## Protein abundance in human HEK293 cells after Akt inhibition and IGF1 stimulation (1 to 221 of 7088)

Human embryonic kidney HEK293 cells were serum-starved overnight, treated for 3 h with MK2206, an allosteric inhibitor of the kinase Akt, and then stimulated briefly with the growth factor IGF1. Whole-cell proteins were digested and labelled with isobaric tags to measure the total proteome.

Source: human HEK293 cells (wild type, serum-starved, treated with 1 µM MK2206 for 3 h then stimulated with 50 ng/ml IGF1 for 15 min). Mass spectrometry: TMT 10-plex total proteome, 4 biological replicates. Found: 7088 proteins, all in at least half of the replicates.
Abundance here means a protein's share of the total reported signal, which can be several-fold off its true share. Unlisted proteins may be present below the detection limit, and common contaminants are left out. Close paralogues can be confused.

| rank | gene | protein | amount (%) |
| --- | --- | --- | --- |
| 1 | PRKDC | DNA-dependent protein kinase catalytic subunit | 0.48 |
| 2 | FLNA | Filamin-A | 0.4 |
| 3 | DYNC1H1 | Cytoplasmic dynein 1 heavy chain 1 | 0.36 |
| 4 | PLEC | Plectin | 0.35 |
| 5 | NCL | Nucleolin | 0.33 |
| 6 | HSPA1A | Heat shock 70 kDa protein 1A/1B | 0.27 |
| 7 | ENO1 | Alpha-enolase | 0.27 |
| 8 | MYH9 | Myosin-9 | 0.26 |
| 9 | NEFM | Neurofilament medium polypeptide | 0.24 |
| 10 | HSP90AB1 | Heat shock protein HSP 90-beta | 0.24 |
| 11 | AHNAK | Neuroblast differentiation-associated protein AHNAK | 0.23 |
| 12 | EEF2 | Elongation factor 2 | 0.22 |
| 13 | PARP1 | Poly [ADP-ribose] polymerase 1 | 0.22 |
| 14 | HNRNPM | Heterogeneous nuclear ribonucleoprotein M | 0.22 |
| 15 | SPTAN1 | Spectrin alpha chain, non-erythrocytic 1 | 0.22 |
| 16 | HNRNPU | Heterogeneous nuclear ribonucleoprotein U | 0.21 |
| 17 | HSP90B1 | Endoplasmin | 0.21 |
| 18 | VIM | Vimentin | 0.21 |
| 19 | H1-4 | Histone H1.4 | 0.2 |
| 20 | RANBP2 | E3 SUMO-protein ligase RanBP2 | 0.19 |
| 21 | EEF1A1P5/EEF1A1 | Putative elongation factor 1-alpha-like 3 | 0.19 |
| 22 | H2BC13/H2BC1 | Histone H2B type 1-L | 0.18 |
| 23 | HSPD1 | 60 kDa heat shock protein, mitochondrial | 0.17 |
| 24 | DSP | Desmoplakin | 0.17 |
| 25 | HSPA8 | Heat shock cognate 71 kDa protein | 0.17 |
| 26 | NUMA1 | Nuclear mitotic apparatus protein 1 | 0.17 |
| 27 | SNRNP200 | U5 small nuclear ribonucleoprotein 200 kDa helicase | 0.17 |
| 28 | ACTG1/ACTB | Actin, cytoplasmic 2 | 0.16 |
| 29 | EIF3A | Eukaryotic translation initiation factor 3 subunit A | 0.16 |
| 30 | FASN | Fatty acid synthase | 0.16 |
| 31 | TLN1 | Talin-1 | 0.16 |
| 32 | SPTBN1 | Spectrin beta chain, non-erythrocytic 1 | 0.16 |
| 33 | NPM1 | Nucleophosmin | 0.16 |
| 34 | LMNB1 | Lamin-B1 | 0.15 |
| 35 | SMC1A | Structural maintenance of chromosomes protein 1A | 0.15 |
| 36 | TPR | Nucleoprotein TPR | 0.15 |
| 37 | GCN1 | Stalled ribosome sensor GCN1 | 0.15 |
| 38 | UBA1 | Ubiquitin-like modifier-activating enzyme 1 | 0.15 |
| 39 | FLNB | Filamin-B | 0.14 |
| 40 | LRPPRC | Leucine-rich PPR motif-containing protein, mitochondrial | 0.14 |
| 41 | CCT8 | T-complex protein 1 subunit theta | 0.14 |
| 42 | H4C1 | Histone H4 | 0.14 |
| 43 | STIP1 | Stress-induced-phosphoprotein 1 | 0.14 |
| 44 | TCOF1 | Treacle protein | 0.14 |
| 45 | PRPF8 | Pre-mRNA-processing-splicing factor 8 | 0.14 |
| 46 | MYH10 | Myosin-10 | 0.14 |
| 47 | PGK1 | Phosphoglycerate kinase 1 | 0.14 |
| 48 | HSPA4 | Heat shock 70 kDa protein 4 | 0.14 |
| 49 | EPRS1 | Bifunctional glutamate/proline--tRNA ligase | 0.14 |
| 50 | DDX5 | Probable ATP-dependent RNA helicase DDX5 | 0.14 |
| 51 | HSPA9 | Stress-70 protein, mitochondrial | 0.14 |
| 52 | GAPDH | Glyceraldehyde-3-phosphate dehydrogenase | 0.13 |
| 53 | PPIA | Peptidyl-prolyl cis-trans isomerase A | 0.13 |
| 54 | KHSRP | Far upstream element-binding protein 2 | 0.13 |
| 55 | H3C1 | Histone H3.1 | 0.13 |
| 56 | PKM | Pyruvate kinase PKM | 0.13 |
| 57 | RPS27A | Ubiquitin-ribosomal protein eS31 fusion protein | 0.13 |
| 58 | DHX9 | ATP-dependent RNA helicase A | 0.13 |
| 59 | XRCC6 | X-ray repair cross-complementing protein 6 | 0.13 |
| 60 | VCL | Vinculin | 0.13 |
| 61 | HSP90AA1 | Heat shock protein HSP 90-alpha | 0.13 |
| 62 | HNRNPA2B1 | Heterogeneous nuclear ribonucleoproteins A2/B1 | 0.13 |
| 63 | SFPQ | Splicing factor, proline- and glutamine-rich | 0.13 |
| 64 | GART | Trifunctional purine biosynthetic protein adenosine-3 | 0.13 |
| 65 | MKI67 | Proliferation marker protein Ki-67 | 0.12 |
| 66 | MTHFD1 | C-1-tetrahydrofolate synthase, cytoplasmic | 0.12 |
| 67 | SUPT16H | FACT complex subunit SPT16 | 0.12 |
| 68 | MDH2 | Malate dehydrogenase, mitochondrial | 0.12 |
| 69 | SYNCRIP | Heterogeneous nuclear ribonucleoprotein Q | 0.12 |
| 70 | MSN | Moesin | 0.12 |
| 71 | H2AX | Histone H2AX | 0.12 |
| 72 | HUWE1 | E3 ubiquitin-protein ligase HUWE1 | 0.12 |
| 73 | EIF4G1 | Eukaryotic translation initiation factor 4 gamma 1 | 0.12 |
| 74 | CLTC | Clathrin heavy chain 1 | 0.12 |
| 75 | NASP | Nuclear autoantigenic sperm protein | 0.12 |
| 76 | PRDX1 | Peroxiredoxin-1 | 0.12 |
| 77 | ALDOA | Fructose-bisphosphate aldolase A | 0.12 |
| 78 | ATP5F1A | ATP synthase F(1) complex subunit alpha, mitochondrial | 0.12 |
| 79 | SMC3 | Structural maintenance of chromosomes protein 3 | 0.12 |
| 80 | SMARCA5 | SWI/SNF-related matrix-associated actin-dependent regulator of chromatin subfamily A member 5 | 0.12 |
| 81 | HNRNPD | Heterogeneous nuclear ribonucleoprotein D0 | 0.12 |
| 82 | SND1 | Staphylococcal nuclease domain-containing protein 1 | 0.12 |
| 83 | HNRNPA1 | Heterogeneous nuclear ribonucleoprotein A1 | 0.12 |
| 84 | CAND1 | Cullin-associated NEDD8-dissociated protein 1 | 0.12 |
| 85 | ACLY | ATP-citrate synthase | 0.11 |
| 86 | HSPA5 | Endoplasmic reticulum chaperone BiP | 0.11 |
| 87 | ILF3 | Interleukin enhancer-binding factor 3 | 0.11 |
| 88 | NONO | Non-POU domain-containing octamer-binding protein | 0.11 |
| 89 | MAP4 | Microtubule-associated protein 4 | 0.11 |
| 90 | CKAP5 | Cytoskeleton-associated protein 5 | 0.11 |
| 91 | LARS1 | Leucine--tRNA ligase, cytoplasmic | 0.11 |
| 92 | RBMX | RNA-binding motif protein, X chromosome | 0.11 |
| 93 | RAD50 | DNA repair protein RAD50 | 0.11 |
| 94 | TUBB4B | Tubulin beta-4B chain | 0.11 |
| 95 | HNRNPK | Heterogeneous nuclear ribonucleoprotein K | 0.11 |
| 96 | YWHAE | 14-3-3 protein epsilon | 0.11 |
| 97 | PA2G4 | Proliferation-associated protein 2G4 | 0.11 |
| 98 | TRIM28 | Transcription intermediary factor 1-beta | 0.11 |
| 99 | SMC2 | Structural maintenance of chromosomes protein 2 | 0.11 |
| 100 | ACTN4 | Alpha-actinin-4 | 0.11 |
| 101 | XRCC5 | X-ray repair cross-complementing protein 5 | 0.11 |
| 102 | CCT5 | T-complex protein 1 subunit epsilon | 0.11 |
| 103 | TOP2B | DNA topoisomerase 2-beta | 0.11 |
| 104 | PDIA3 | Protein disulfide-isomerase A3 | 0.11 |
| 105 | EZR | Ezrin | 0.1 |
| 106 | DDX3X/DDX3Y | ATP-dependent RNA helicase DDX3X | 0.1 |
| 107 | RPL3 | Large ribosomal subunit protein uL3 | 0.1 |
| 108 | KIF5B | Kinesin-1 heavy chain | 0.1 |
| 109 | CHD4 | Chromodomain-helicase-DNA-binding protein 4 | 0.1 |
| 110 | SSB | Lupus La protein | 0.1 |
| 111 | HNRNPC | Heterogeneous nuclear ribonucleoproteins C1/C2 | 0.1 |
| 112 | CAD | Multifunctional protein CAD | 0.1 |
| 113 | KTN1 | Kinectin | 0.1 |
| 114 | PDCD6IP | Programmed cell death 6-interacting protein | 0.1 |
| 115 | DDX21 | Nucleolar RNA helicase 2 | 0.1 |
| 116 | PYGL | Glycogen phosphorylase, liver form | 0.1 |
| 117 | CCT4 | T-complex protein 1 subunit delta | 0.1 |
| 118 | RPL4 | Large ribosomal subunit protein uL4 | 0.1 |
| 119 | YARS1 | Tyrosine--tRNA ligase, cytoplasmic | 0.1 |
| 120 | IGF2R | Cation-independent mannose-6-phosphate receptor | 0.099 |
| 121 | RPS3A | Small ribosomal subunit protein eS1 | 0.099 |
| 122 | THRAP3 | Thyroid hormone receptor-associated protein 3 | 0.099 |
| 123 | CCT3 | T-complex protein 1 subunit gamma | 0.099 |
| 124 | CCT2 | T-complex protein 1 subunit beta | 0.099 |
| 125 | DDX46 | Probable ATP-dependent RNA helicase DDX46 | 0.099 |
| 126 | KPNB1 | Importin subunit beta-1 | 0.098 |
| 127 | ANXA2 | Annexin A2 | 0.098 |
| 128 | RPS3 | Small ribosomal subunit protein uS3 | 0.097 |
| 129 | CCT7 | T-complex protein 1 subunit eta | 0.097 |
| 130 | IMMT | MICOS complex subunit MIC60 | 0.097 |
| 131 | TUBA1A | Tubulin alpha-1A chain | 0.097 |
| 132 | IARS1 | Isoleucine--tRNA ligase, cytoplasmic | 0.097 |
| 133 | MDN1 | Midasin | 0.097 |
| 134 | LMNA | Prelamin-A/C | 0.096 |
| 135 | PLS3 | Plastin-3 | 0.096 |
| 136 | PDS5A | Sister chromatid cohesion protein PDS5 homolog A | 0.096 |
| 137 | EEF1G | Elongation factor 1-gamma | 0.095 |
| 138 | TCP1 | T-complex protein 1 subunit alpha | 0.095 |
| 139 | MATR3 | Matrin-3 | 0.095 |
| 140 | ECPAS | Proteasome adapter and scaffold protein ECM29 | 0.095 |
| 141 | DDX17 | Probable ATP-dependent RNA helicase DDX17 | 0.094 |
| 142 | DDB1 | DNA damage-binding protein 1 | 0.093 |
| 143 | EPPK1 | Epiplakin | 0.093 |
| 144 | GTF2I | General transcription factor II-I | 0.093 |
| 145 | USP9X | Ubiquitin carboxyl-terminal hydrolase 9X | 0.092 |
| 146 | SF3B1 | Splicing factor 3B subunit 1 | 0.092 |
| 147 | COPA | Coatomer subunit alpha | 0.091 |
| 148 | IPO5 | Importin-5 | 0.091 |
| 149 | PABPC1/PABPC3 | Polyadenylate-binding protein 1 | 0.091 |
| 150 | HMGB2 | High mobility group protein B2 | 0.089 |
| 151 | CSE1L | Exportin-2 | 0.089 |
| 152 | MYBBP1A | Myb-binding protein 1A | 0.088 |
| 153 | MCM6 | DNA replication licensing factor MCM6 | 0.088 |
| 154 | YWHAZ | 14-3-3 protein zeta/delta | 0.088 |
| 155 | NEFL | Neurofilament light polypeptide | 0.088 |
| 156 | CANX | Calnexin | 0.087 |
| 157 | MACF1 | Microtubule-actin cross-linking factor 1, isoforms 1/2/3/4/5 | 0.087 |
| 158 | CFL1 | Cofilin-1 | 0.087 |
| 159 | NAA15 | N-alpha-acetyltransferase 15, NatA auxiliary subunit | 0.087 |
| 160 | TOP1 | DNA topoisomerase 1 | 0.086 |
| 161 | SERBP1 | SERPINE1 mRNA-binding protein 1 | 0.086 |
| 162 | CCT6A | T-complex protein 1 subunit zeta | 0.086 |
| 163 | NME2 | Nucleoside diphosphate kinase B | 0.086 |
| 164 | TARS1 | Threonine--tRNA ligase 1, cytoplasmic | 0.085 |
| 165 | HK1 | Hexokinase-1 | 0.085 |
| 166 | ATAD3A | ATPase family AAA domain-containing protein 3A | 0.085 |
| 167 | VCP | Transitional endoplasmic reticulum ATPase | 0.085 |
| 168 | RCC2 | Protein RCC2 | 0.084 |
| 169 | XPO1 | Exportin-1 | 0.083 |
| 170 | RPL5 | Large ribosomal subunit protein uL18 | 0.083 |
| 171 | TPI1 | Triosephosphate isomerase | 0.083 |
| 172 | BAZ1B | Tyrosine-protein kinase BAZ1B | 0.083 |
| 173 | LMNB2 | Lamin-B2 | 0.082 |
| 174 | IQGAP1 | Ras GTPase-activating-like protein IQGAP1 | 0.082 |
| 175 | MCM4 | DNA replication licensing factor MCM4 | 0.081 |
| 176 | AHCY | Adenosylhomocysteinase | 0.081 |
| 177 | IGF2BP1 | Insulin-like growth factor 2 mRNA-binding protein 1 | 0.08 |
| 178 | BCAP31 | B-cell receptor-associated protein 31 | 0.08 |
| 179 | DDX1 | ATP-dependent RNA helicase DDX1 | 0.08 |
| 180 | DHX15 | ATP-dependent RNA helicase DHX15 | 0.08 |
| 181 | NPEPPS | Puromycin-sensitive aminopeptidase | 0.079 |
| 182 | SMC4 | Structural maintenance of chromosomes protein 4 | 0.079 |
| 183 | ADAR | Double-stranded RNA-specific adenosine deaminase | 0.079 |
| 184 | TOP2A | DNA topoisomerase 2-alpha | 0.079 |
| 185 | PRRC2C | Protein PRRC2C | 0.079 |
| 186 | FUBP1 | Far upstream element-binding protein 1 | 0.079 |
| 187 | EIF4A1 | Eukaryotic initiation factor 4A-I | 0.079 |
| 188 | EIF3C/EIF3CL | Eukaryotic translation initiation factor 3 subunit C | 0.078 |
| 189 | SLC25A6 | ADP/ATP translocase 3 | 0.078 |
| 190 | EFTUD2 | 116 kDa U5 small nuclear ribonucleoprotein component | 0.078 |
| 191 | MCM3 | DNA replication licensing factor MCM3 | 0.077 |
| 192 | CTTN | Src substrate cortactin | 0.077 |
| 193 | HSPE1 | 10 kDa heat shock protein, mitochondrial | 0.077 |
| 194 | SHMT2 | Serine hydroxymethyltransferase, mitochondrial | 0.077 |
| 195 | NOLC1 | Nucleolar and coiled-body phosphoprotein 1 | 0.076 |
| 196 | PDIA4 | Protein disulfide-isomerase A4 | 0.076 |
| 197 | GPI | Glucose-6-phosphate isomerase | 0.076 |
| 198 | PHGDH | D-3-phosphoglycerate dehydrogenase | 0.075 |
| 199 | HADHA | Trifunctional enzyme subunit alpha, mitochondrial | 0.075 |
| 200 | SRRT | Serrate RNA effector molecule homolog | 0.075 |
| 201 | ANXA5 | Annexin A5 | 0.075 |
| 202 | CKB | Creatine kinase B-type | 0.075 |
| 203 | RSL1D1 | Ribosomal L1 domain-containing protein 1 | 0.075 |
| 204 | RPS4X | Small ribosomal subunit protein eS4, X isoform | 0.075 |
| 205 | EEA1 | Early endosome antigen 1 | 0.075 |
| 206 | ANXA6 | Annexin A6 | 0.075 |
| 207 | DNMT1 | DNA (cytosine-5)-methyltransferase 1 | 0.074 |
| 208 | PDCD11 | Protein RRP5 homolog | 0.074 |
| 209 | MSH6 | DNA mismatch repair protein Msh6 | 0.074 |
| 210 | RUVBL1 | RuvB-like 1 | 0.074 |
| 211 | RRBP1 | Ribosome-binding protein 1 | 0.074 |
| 212 | UBTF | Nucleolar transcription factor 1 | 0.073 |
| 213 | TALDO1 | Transaldolase | 0.073 |
| 214 | RUVBL2 | RuvB-like 2 | 0.073 |
| 215 | SRSF1 | Serine/arginine-rich splicing factor 1 | 0.073 |
| 216 | HDLBP | Vigilin | 0.073 |
| 217 | ATP2A2 | Sarcoplasmic/endoplasmic reticulum calcium ATPase 2 | 0.073 |
| 218 | SYNE2 | Nesprin-2 | 0.073 |
| 219 | RACK1 | Small ribosomal subunit protein RACK1 | 0.072 |
| 220 | HNRNPA3 | Heterogeneous nuclear ribonucleoprotein A3 | 0.072 |
| 221 | PRPF6 | Pre-mRNA-processing factor 6 | 0.072 |

The most abundant proteins are large cytoskeletal, chaperone, nuclear and translation proteins such as DNA-PK, filamin A, dynein heavy chain, plectin, nucleolin, HSP70 and HSP90. The neurofilament protein NEFM ranks high, which fits the known neuronal-like gene expression of HEK293 cells.